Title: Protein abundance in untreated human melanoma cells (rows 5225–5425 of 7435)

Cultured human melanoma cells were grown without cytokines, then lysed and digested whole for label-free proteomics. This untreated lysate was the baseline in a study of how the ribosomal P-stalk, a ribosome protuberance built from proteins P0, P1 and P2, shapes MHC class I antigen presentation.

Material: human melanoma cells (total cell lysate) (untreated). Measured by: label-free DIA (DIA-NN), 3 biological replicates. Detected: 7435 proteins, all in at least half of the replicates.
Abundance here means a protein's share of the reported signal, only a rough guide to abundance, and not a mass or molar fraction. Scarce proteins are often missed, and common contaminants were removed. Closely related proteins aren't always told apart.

TMEM104: 8.1 ppm; FBXW9: 8.1 ppm; LZTS2: 8.1 ppm; ZBTB9: 8.1 ppm; MON1A: 8.1 ppm; PPOX: 8.1 ppm; TRIM22: 8.1 ppm; MED6: 8.1 ppm; MAP3K7: 8.1 ppm; PIK3R2: 8.1 ppm; PUS3: 8.1 ppm; ZSWIM8: 8.1 ppm; ABHD6: 8.1 ppm; BORCS5: 8.1 ppm; FAM20B: 8.1 ppm; ECT2: 8.1 ppm; TSPAN9: 8.1 ppm; AKAP6: 8.1 ppm; CEMIP2: 8.1 ppm.
REXO4: 8.1 ppm; KRI1: 8 ppm; NKIRAS2: 8 ppm; RB1CC1: 8 ppm; GATC: 8 ppm; STRADB: 8 ppm; TMEM181: 8 ppm; APH1A: 8 ppm; TOP3B: 8 ppm; TP53BP2: 8 ppm; ESPL1: 8 ppm; MX2: 8 ppm; ITPRIPL2: 8 ppm; ERBB2: 8 ppm; PTPRA: 8 ppm; DCLK1: 8 ppm; RBBP6: 8 ppm; SLC30A5: 8 ppm; ABHD17B: 8 ppm.
IFRD2: 8 ppm; FPGS: 8 ppm; RAD9A: 8 ppm; EMC2: 8 ppm; RCC1L: 8 ppm; DIP2C: 8 ppm; TAF2: 7.9 ppm; TAF6: 7.9 ppm; ETS1: 7.9 ppm; ABHD17A: 7.9 ppm; EVI5: 7.9 ppm; SPIRE1: 7.9 ppm; ZNF177: 7.9 ppm; BBLN: 7.9 ppm; AGO1: 7.9 ppm; PIBF1: 7.9 ppm; BMPR2: 7.9 ppm; GDE1: 7.9 ppm; PPP2R2D: 7.9 ppm.
COL12A1: 7.9 ppm; STX5: 7.9 ppm; BMP2K: 7.9 ppm; DHX8: 7.9 ppm; PRDM15: 7.9 ppm; FBXL8: 7.9 ppm; MPHOSPH6: 7.9 ppm; RASA2: 7.9 ppm; TRAF1: 7.8 ppm; KCNN4: 7.8 ppm; NEDD4: 7.8 ppm; MRPL11: 7.8 ppm; FHL1: 7.8 ppm; RPS6KC1: 7.8 ppm; IP6K1: 7.8 ppm; SLC26A2: 7.8 ppm; CASKIN2: 7.8 ppm; WDR24: 7.8 ppm; TRMT13: 7.8 ppm.
HLA-DMB: 7.8 ppm; SLU7: 7.8 ppm; UXT: 7.8 ppm; AKAP1: 7.8 ppm; ZFYVE21: 7.8 ppm; KIF23: 7.8 ppm; SCAF1: 7.8 ppm; E2F3: 7.8 ppm; RGP1: 7.8 ppm; MEX3C: 7.8 ppm; TMEM245: 7.8 ppm; MITF: 7.8 ppm; SOX13: 7.8 ppm; POT1: 7.8 ppm; THY1: 7.7 ppm; MPZ: 7.7 ppm; DHX33: 7.7 ppm; RNF185: 7.7 ppm; AATF: 7.7 ppm.
USP25: 7.7 ppm; NFATC3: 7.7 ppm; CYBC1: 7.7 ppm; PDK3: 7.7 ppm; RINT1: 7.7 ppm; UNK: 7.7 ppm; PPP1R11: 7.7 ppm; D2HGDH: 7.7 ppm; AFF1: 7.7 ppm; TUBGCP5: 7.7 ppm; FERRY3: 7.7 ppm; MTMR9: 7.7 ppm; FBXO42: 7.6 ppm; ATF7: 7.6 ppm; DOCK5: 7.6 ppm; CHD9/CHD6/CHD8/…: 7.6 ppm; BCKDHA: 7.6 ppm; NME6: 7.6 ppm; ZDHHC17: 7.6 ppm.
RARA/RARB: 7.6 ppm; NDUFB11: 7.6 ppm; SLC38A7: 7.6 ppm; ZFX: 7.6 ppm; FAM177A1: 7.6 ppm; BCAT1: 7.6 ppm; B4GALT5: 7.6 ppm; RANBP6: 7.6 ppm; ITFG2: 7.6 ppm; ZBTB7A: 7.6 ppm; REEP4: 7.6 ppm; CYC1: 7.6 ppm; NPRL3: 7.6 ppm; PARD3: 7.6 ppm; SETD1B: 7.6 ppm; MRPL39: 7.6 ppm; COQ6: 7.6 ppm; SOS1: 7.5 ppm; ATG9A: 7.5 ppm.
ZFP36L2: 7.5 ppm; SEL1L: 7.5 ppm; NOCT: 7.5 ppm; MAX: 7.5 ppm; AGK: 7.5 ppm; NHERF2: 7.5 ppm; LMAN2L: 7.5 ppm; IFIT1: 7.5 ppm; TNFAIP2: 7.5 ppm; PHF3: 7.5 ppm; CCND3: 7.5 ppm; OSTC: 7.5 ppm; SP3: 7.5 ppm; VMA12: 7.5 ppm; PRKCE: 7.5 ppm; KGD4: 7.5 ppm; WASHC3: 7.5 ppm; TMEM102: 7.4 ppm; FBXL19: 7.4 ppm.
SEC11C: 7.4 ppm; WTAP: 7.4 ppm; NUP210: 7.4 ppm; FNDC3B: 7.4 ppm; QRSL1: 7.4 ppm; PHF1: 7.4 ppm; ACAD10: 7.4 ppm; HDAC8: 7.4 ppm; URB2: 7.4 ppm; FAM162A: 7.4 ppm; NAPEPLD: 7.4 ppm; KIF18A: 7.4 ppm; COX19: 7.4 ppm; AP5Z1: 7.4 ppm; KLHL42: 7.4 ppm; EIF4E2: 7.4 ppm; NUMBL: 7.4 ppm; SCARF2: 7.4 ppm; ATN1: 7.4 ppm.
FBH1: 7.4 ppm; ADAT3: 7.4 ppm; METTL5: 7.4 ppm; TVP23B: 7.4 ppm; RCL1: 7.4 ppm; ACOX3: 7.4 ppm; VPS37A: 7.4 ppm; FBXO9: 7.4 ppm; HEATR5A: 7.3 ppm; ITPR1: 7.3 ppm; NTAN1: 7.3 ppm; SZT2: 7.3 ppm; POLR3H: 7.3 ppm; GATA4: 7.3 ppm; SSH1: 7.3 ppm; NIPSNAP3A: 7.3 ppm; TIMELESS: 7.3 ppm; KDM3A: 7.3 ppm; DOCK9: 7.3 ppm.
NIFK: 7.3 ppm; FAM210A: 7.3 ppm; GAS2: 7.3 ppm; NR2F6: 7.3 ppm; TM2D3: 7.3 ppm; SHISA2: 7.3 ppm; RND3: 7.3 ppm; RALGPS2: 7.3 ppm; PIAS1: 7.3 ppm; SLC44A2: 7.3 ppm; ZNRF2: 7.3 ppm.